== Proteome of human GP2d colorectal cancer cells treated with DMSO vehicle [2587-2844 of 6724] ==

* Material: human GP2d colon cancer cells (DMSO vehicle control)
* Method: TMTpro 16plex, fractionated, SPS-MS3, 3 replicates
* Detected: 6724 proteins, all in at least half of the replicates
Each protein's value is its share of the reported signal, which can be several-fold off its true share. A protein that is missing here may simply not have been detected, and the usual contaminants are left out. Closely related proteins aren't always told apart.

Large ribosomal subunit protein uL29 (RPL35): 70 ppm; Aldo-keto reductase family 1 member B10 (AKR1B10): 69 ppm; Glutaryl-CoA dehydrogenase, mitochondrial (GCDH): 69 ppm; Large ribosomal subunit protein mL50 (MRPL50): 69 ppm; Protein IWS1 homolog (IWS1): 69 ppm; Dipeptidyl peptidase 2 (DPP7): 69 ppm; Large ribosomal subunit protein uL3m (MRPL3): 69 ppm; Serine/threonine-protein kinase RIO2 (RIOK2): 69 ppm; General transcription and DNA repair factor IIH helicase/translocase subunit XPB (ERCC3): 69 ppm.
HEAT repeat-containing protein 5B (HEATR5B): 69 ppm; Nibrin (NBN): 69 ppm; Succinate dehydrogenase cytochrome b560 subunit, mitochondrial (SDHC): 69 ppm; Small ribosomal subunit protein uS5m (MRPS5): 69 ppm; Kinesin-like protein KIF1B (KIF1B): 69 ppm; Conserved oligomeric Golgi complex subunit 8 (COG8): 69 ppm; WD repeat-containing protein 70 (WDR70): 69 ppm; UDP-N-acetylhexosamine pyrophosphorylase (UAP1): 69 ppm; pre-mRNA 3' end processing protein WDR33 (WDR33): 69 ppm.
Spindlin-1 (SPIN1): 69 ppm; Protein strawberry notch homolog 1 (SBNO1): 69 ppm; Remodeling and spacing factor 1 (RSF1): 69 ppm; Conserved oligomeric Golgi complex subunit 1 (COG1): 69 ppm; Protein FAM118B (FAM118B): 69 ppm; WD repeat-containing protein 55 (WDR55): 68 ppm; 5-hydroxymethyl-dUMP N-hydrolase (DNPH1): 68 ppm; Dr1-associated corepressor (DRAP1): 68 ppm; Coiled-coil domain-containing protein 186 (CCDC186): 68 ppm.
GTP-binding protein Rheb (RHEB): 68 ppm; Cation-dependent mannose-6-phosphate receptor (M6PR): 68 ppm; Cathepsin B (CTSB): 68 ppm; Signal peptidase complex subunit 2 (SPCS2): 68 ppm; Probable ATP-dependent RNA helicase DDX28 (DDX28): 68 ppm; Glycerophosphocholine phosphodiesterase GPCPD1 (GPCPD1): 68 ppm; Transcription intermediary factor 1-alpha (TRIM24): 68 ppm; Serine/threonine-protein kinase TBK1 (TBK1): 68 ppm; Multifunctional procollagen lysine hydroxylase and glycosyltransferase LH3 (PLOD3): 68 ppm.
HAUS augmin-like complex subunit 6 (HAUS6): 68 ppm; Dolichyl-diphosphooligosaccharide--protein glycosyltransferase subunit MAGT1 (MAGT1): 67 ppm; Trans-Golgi network integral membrane protein 2 (TGOLN2): 67 ppm; N-acetyl-D-glucosamine kinase (NAGK): 67 ppm; General transcription and DNA repair factor IIH helicase subunit XPD (ERCC2): 67 ppm; Dipeptidyl peptidase 9 (DPP9): 67 ppm; Protein unc-119 homolog B (UNC119B): 67 ppm; Protein O-mannosyl-transferase TMTC3 (TMTC3): 67 ppm; Protein farnesyltransferase/geranylgeranyltransferase type-1 subunit alpha (FNTA): 67 ppm.
Signal peptidase complex subunit 3 (SPCS3): 67 ppm; Mitochondrial calcium uniporter regulator 1 (MCUR1): 67 ppm; Chromobox protein homolog 1 (CBX1): 67 ppm; E3 ubiquitin-protein ligase Itchy homolog (ITCH): 67 ppm; rRNA N(6)-adenosine-methyltransferase METTL5 (METTL5): 67 ppm; N-myc-interactor (NMI): 66 ppm; TGF-beta-activated kinase 1 and MAP3K7-binding protein 1 (TAB1): 66 ppm; Transcriptional repressor CTCF (CTCF): 66 ppm; RNA polymerase II-associated protein 1 (RPAP1): 66 ppm.
2-amino-3-ketobutyrate coenzyme A ligase, mitochondrial (GCAT): 66 ppm; Charged multivesicular body protein 7 (CHMP7): 66 ppm; Pre-mRNA-splicing factor CWC22 homolog (CWC22): 66 ppm; Alanyl-tRNA editing protein Aarsd1 (AARSD1): 66 ppm; DNA damage-binding protein 2 (DDB2): 66 ppm; Harmonin (USH1C): 66 ppm; Endoplasmic reticulum-Golgi intermediate compartment protein 3 (ERGIC3): 66 ppm; Growth/differentiation factor 15 (GDF15): 66 ppm; Polyadenylate-binding protein-interacting protein 1 (PAIP1): 66 ppm.
Proteasome assembly chaperone 2 (PSMG2): 66 ppm; RNA-binding protein Musashi homolog 1 (MSI1): 66 ppm; Pre-mRNA cleavage complex 2 protein Pcf11 (PCF11): 66 ppm; Splicing factor C9orf78 (C9orf78): 66 ppm; Collagen alpha-1(XVII) chain (COL17A1): 66 ppm; Nucleolar protein 10 (NOL10): 66 ppm; Cytochrome c oxidase subunit 7A2, mitochondrial (COX7A2): 66 ppm; Cytochrome P450 2W1 (CYP2W1): 66 ppm; Laminin subunit gamma-1 (LAMC1): 66 ppm.
Protein transport protein Sec24A (SEC24A): 66 ppm; Sphingomyelin phosphodiesterase 4 (SMPD4): 66 ppm; Peptidyl-tRNA hydrolase 2, mitochondrial (PTRH2): 66 ppm; DNA-binding protein REPIN1 (REPIN1): 65 ppm; Pro-cathepsin H (CTSH): 65 ppm; RNA polymerase-associated protein LEO1 (LEO1): 65 ppm; Vitamin K epoxide reductase complex subunit 1-like protein 1 (VKORC1L1): 65 ppm; DnaJ homolog subfamily A member 4 (DNAJA4): 65 ppm; Leucine-rich repeat-containing protein 40 (LRRC40): 65 ppm.
Cyclin-A2 (CCNA2): 65 ppm; CLIP-associating protein 1 (CLASP1): 65 ppm; Interleukin-18 (IL18): 65 ppm; Polypyrimidine tract-binding protein 3 (PTBP3): 65 ppm; Activating signal cointegrator 1 (TRIP4): 65 ppm; Microfibrillar-associated protein 1 (MFAP1): 65 ppm; Protein sel-1 homolog 3 (SEL1L3): 65 ppm; Bis(5'-nucleosyl)-tetraphosphatase [asymmetrical] (NUDT2): 65 ppm; Endoplasmic reticulum-Golgi intermediate compartment protein 1 (ERGIC1): 65 ppm.
Serine/threonine-protein kinase 38 (STK38): 65 ppm; Nuclear inhibitor of protein phosphatase 1 (PPP1R8): 65 ppm; Hexokinase HKDC1 (HKDC1): 65 ppm; Rho GTPase-activating protein 32 (ARHGAP32): 65 ppm; Pre-mRNA-splicing factor 38A (PRPF38A): 65 ppm; Glutaredoxin-related protein 5, mitochondrial (GLRX5): 65 ppm; Periodic tryptophan protein 2 homolog (PWP2): 65 ppm; Large ribosomal subunit protein eL22 (RPL22): 65 ppm; 5'-nucleotidase domain-containing protein 2 (NT5DC2): 65 ppm.
RNA N(6)-adenosine-methyltransferase METTL16 (METTL16): 64 ppm; Beta-1,4-galactosyltransferase 1 (B4GALT1): 64 ppm; Cleavage and polyadenylation specificity factor subunit 2 (CPSF2): 64 ppm; SPRY domain-containing protein 4 (SPRYD4): 64 ppm; DNA ligase 3 (LIG3): 64 ppm; Pleckstrin-2 (PLEK2): 64 ppm; Tryptophan--tRNA ligase, mitochondrial (WARS2): 64 ppm; Nuclear factor 1 C-type (NFIC): 64 ppm; Translation machinery-associated protein 7 (TMA7): 64 ppm.
Serine/threonine-protein phosphatase 6 regulatory subunit 3 (PPP6R3): 64 ppm; DnaJ homolog subfamily B member 6 (DNAJB6): 64 ppm; Neurabin-2 (PPP1R9B): 64 ppm; Mitochondrial inner membrane protein OXA1L (OXA1L): 64 ppm; Golgi resident protein GCP60 (ACBD3): 64 ppm; ATP-dependent translocase ABCB1 (ABCB1): 64 ppm; Beta-arrestin-1 (ARRB1): 64 ppm; Ras-related protein Rab-5B (RAB5B): 64 ppm; Ketimine reductase mu-crystallin (CRYM): 64 ppm.
Rac GTPase-activating protein 1 (RACGAP1): 64 ppm; Pre-mRNA-splicing factor ATP-dependent RNA helicase PRP16 (DHX38): 64 ppm; Fibronectin type III domain-containing protein 3B (FNDC3B): 64 ppm; Methylsterol monooxygenase 1 (MSMO1): 64 ppm; Tetratricopeptide repeat protein 4 (TTC4): 64 ppm; Antigen peptide transporter 2 (TAP2): 64 ppm; Transcription initiation factor IIE subunit beta (GTF2E2): 64 ppm; Glutamyl-tRNA(Gln) amidotransferase subunit A, mitochondrial (QRSL1): 64 ppm; Actin-related protein 2/3 complex subunit 1B (ARPC1B): 64 ppm.
Translation initiation factor eIF2B subunit epsilon (EIF2B5): 64 ppm; ADP-dependent glucokinase (ADPGK): 64 ppm; Large ribosomal subunit protein mL48 (MRPL48): 63 ppm; Phosphoserine phosphatase (PSPH): 63 ppm; Kinesin-like protein KIF22 (KIF22): 63 ppm; Serine/threonine-protein kinase 26 (STK26): 63 ppm; Thrombospondin-1 (THBS1): 63 ppm; Secretory carrier-associated membrane protein 3 (SCAMP3): 63 ppm; Lipid droplet-regulating VLDL assembly factor AUP1 (AUP1): 63 ppm.
Leydig cell tumor 10 kDa protein homolog (C19orf53): 63 ppm; Rho guanine nucleotide exchange factor 1 (ARHGEF1): 63 ppm; ERI1 exoribonuclease 3 (ERI3): 63 ppm; Prostaglandin reductase 2 (PTGR2): 63 ppm; AP-3 complex subunit sigma-1 (AP3S1): 63 ppm; Erbin (ERBIN): 63 ppm; Inhibitor of nuclear factor kappa-B kinase-interacting protein (IKBIP): 63 ppm; RNA-binding protein 33 (RBM33): 63 ppm; Fatty-acid amide hydrolase 1 (FAAH): 63 ppm.
V-type proton ATPase subunit D (ATP6V1D): 63 ppm; Large ribosomal subunit protein uL16m (MRPL16): 63 ppm; Vesicle transport protein USE1 (USE1): 63 ppm; Soluble lamin-associated protein of 75 kDa (FAM169A): 63 ppm; Polypeptide N-acetylgalactosaminyltransferase 1 (GALNT1): 63 ppm; Zinc finger protein 330 (ZNF330): 63 ppm; Protein phosphatase 1B (PPM1B): 62 ppm; Myocardin-related transcription factor B (MRTFB): 62 ppm; PRKC apoptosis WT1 regulator protein (PAWR): 62 ppm.
Disco-interacting protein 2 homolog B (DIP2B): 62 ppm; Acetyl-CoA carboxylase 1 (ACACA): 62 ppm; Serine/threonine-protein phosphatase 2A activator (PTPA): 62 ppm; Ubiquitin-fold modifier 1 (UFM1): 62 ppm; Cytochrome c oxidase subunit 7A2-like, mitochondrial (COX7A2L): 62 ppm; Small ribosomal subunit protein eS21 (RPS21): 62 ppm; Sodium-dependent multivitamin transporter (SLC5A6): 62 ppm; Glutathione S-transferase LANCL1 (LANCL1): 62 ppm; ATP-dependent DNA helicase DDX31 (DDX31): 62 ppm.
Endoplasmic reticulum aminopeptidase 1 (ERAP1): 62 ppm; Glycogen synthase kinase-3 alpha (GSK3A): 62 ppm; U2 small nuclear ribonucleoprotein B'' (SNRPB2): 62 ppm; Coiled-coil domain-containing protein 124 (CCDC124): 62 ppm; Ribosomal biogenesis protein LAS1L (LAS1L): 62 ppm; Kinesin-like protein KIF13B (KIF13B): 62 ppm; Diamine oxidase [copper-containing] (AOC1): 62 ppm; Rhophilin-2 (RHPN2): 62 ppm; Lysosomal acid glucosylceramidase (GBA1): 62 ppm.
Regulation of nuclear pre-mRNA domain-containing protein 2 (RPRD2): 62 ppm; BOS complex subunit NCLN (NCLN): 62 ppm; Unconventional prefoldin RPB5 interactor 1 (URI1): 62 ppm; Mitochondrial import inner membrane translocase subunit Tim22 (TIMM22): 62 ppm; NPC intracellular cholesterol transporter 2 (NPC2): 62 ppm; Protein cholesin (CHLSN): 61 ppm; Sedoheptulokinase (SHPK): 61 ppm; Tubulin-specific chaperone D (TBCD): 61 ppm; Choline-phosphate cytidylyltransferase A (PCYT1A): 61 ppm.
Ras-related protein Rab-6B (RAB6B): 61 ppm; Histone deacetylase 2 (HDAC2): 61 ppm; Dihydrofolate reductase (DHFR): 61 ppm; ATP synthase mitochondrial F1 complex assembly factor 1 (ATPAF1): 61 ppm; Protein phosphatase 1A (PPM1A): 61 ppm; Secretory carrier-associated membrane protein 1 (SCAMP1): 61 ppm; Heterogeneous nuclear ribonucleoprotein H2 (HNRNPH2): 61 ppm; ADP-ribosylation factor GTPase-activating protein 3 (ARFGAP3): 61 ppm; TNF receptor-associated factor 5 (TRAF5): 61 ppm.
RNA-binding protein 8A (RBM8A): 61 ppm; PCNA-associated factor (PCLAF): 61 ppm; Serine/threonine-protein phosphatase 4 regulatory subunit 1 (PPP4R1): 61 ppm; Phosphatidylinositol-3-phosphate phosphatase MTMR1 (MTMR1): 61 ppm; Biorientation of chromosomes in cell division protein 1-like 1 (BOD1L1): 61 ppm; Peroxisomal membrane protein 11B (PEX11B): 61 ppm; [F-actin]-monooxygenase MICAL1 (MICAL1): 61 ppm; Golgin subfamily A member 5 (GOLGA5): 61 ppm; Methylmalonic aciduria type A protein, mitochondrial (MMAA): 61 ppm.
Putative RNA-binding protein Luc7-like 1 (LUC7L): 61 ppm; G protein pathway suppressor 2 (GPS2): 61 ppm; Coiled-coil domain-containing protein 93 (CCDC93): 60 ppm; Ashwin (C2orf49): 60 ppm; PIH1 domain-containing protein 1 (PIH1D1): 60 ppm; Regulatory-associated protein of mTOR (RPTOR): 60 ppm; Calcium uptake protein 2, mitochondrial (MICU2): 60 ppm; Methionine--tRNA ligase, mitochondrial (MARS2): 60 ppm; 1-phosphatidylinositol 4,5-bisphosphate phosphodiesterase gamma-1 (PLCG1): 60 ppm.
Phosphatidylserine synthase 1 (PTDSS1): 60 ppm; Heat shock-related 70 kDa protein 2 (HSPA2): 60 ppm; Cilia- and flagella-associated protein 20 (CFAP20): 60 ppm; Lipoamide acyltransferase component of branched-chain alpha-keto acid dehydrogenase complex, mitochondrial (DBT): 60 ppm; Putative hydrolase DDAH2 (DDAH2): 60 ppm; Active breakpoint cluster region-related protein (ABR): 60 ppm; Signal recognition particle 9 kDa protein (SRP9): 60 ppm; Ras-related protein Rap-1A (RAP1A): 60 ppm; Rho GDP-dissociation inhibitor 1 (ARHGDIA): 60 ppm.
Pre-mRNA-splicing regulator WTAP (WTAP): 60 ppm; Proteasome assembly chaperone 4 (PSMG4): 60 ppm; Zinc finger CCCH-type antiviral protein 1-like (ZC3HAV1L): 60 ppm; FAST kinase domain-containing protein 1, mitochondrial (FASTKD1): 60 ppm; Kinetochore protein NDC80 homolog (NDC80): 60 ppm; Enhancer of mRNA-decapping protein 3 (EDC3): 60 ppm; Charged multivesicular body protein 4b (CHMP4B): 60 ppm; Tyrosyl-DNA phosphodiesterase 2 (TDP2): 60 ppm; Arf-GAP with Rho-GAP domain, ANK repeat and PH domain-containing protein 1 (ARAP1): 60 ppm.
Small ribosomal subunit protein mS37 (CHCHD1): 60 ppm; Serine/threonine-protein kinase PAK 1 (PAK1): 60 ppm; Protein PALS2 (PALS2): 60 ppm; Dedicator of cytokinesis protein 5 (DOCK5): 59 ppm; Structural maintenance of chromosomes protein 5 (SMC5): 59 ppm; Small ribosomal subunit protein uS10m (MRPS10): 59 ppm; Peptidyl-prolyl cis-trans isomerase FKBP8 (FKBP8): 59 ppm; Ribonucleoside-diphosphate reductase subunit M2 B (RRM2B): 59 ppm; Arf-GAP domain and FG repeat-containing protein 1 (AGFG1): 59 ppm.
NEDD8-conjugating enzyme UBE2F (UBE2F): 59 ppm; Regulator of MON1-CCZ1 complex (RMC1): 59 ppm; Peptidyl-prolyl cis-trans isomerase FKBP1A (FKBP1A): 59 ppm; Cyclin-dependent kinase 7 (CDK7): 59 ppm; Ubiquitin-like-conjugating enzyme ATG3 (ATG3): 59 ppm; Protein NDRG3 (NDRG3): 59 ppm; Condensin-2 complex subunit G2 (NCAPG2): 59 ppm; Hepatocyte growth factor receptor (MET): 59 ppm; Calcium-binding protein 39-like (CAB39L): 59 ppm.
FAD synthase (FLAD1): 59 ppm; Replication protein A 32 kDa subunit (RPA2): 59 ppm; Intraflagellar transport protein 74 homolog (IFT74): 59 ppm; Huntingtin-interacting protein 1-related protein (HIP1R): 59 ppm; Sickle tail protein homolog (KIAA1217): 59 ppm; Caspase activity and apoptosis inhibitor 1 (CAAP1): 59 ppm; Angio-associated migratory cell protein (AAMP): 59 ppm; Receptor-type tyrosine-protein phosphatase gamma (PTPRG): 59 ppm; Squalene monooxygenase (SQLE): 59 ppm.
AP-2 complex subunit sigma (AP2S1): 59 ppm; Y-box-binding protein 3 (YBX3): 58 ppm; Cyclin-dependent kinase 9 (CDK9): 58 ppm; ADP-ribose glycohydrolase OARD1 (OARD1): 58 ppm; Ras GTPase-activating-like protein IQGAP3 (IQGAP3): 58 ppm; General transcription factor IIF subunit 1 (GTF2F1): 58 ppm.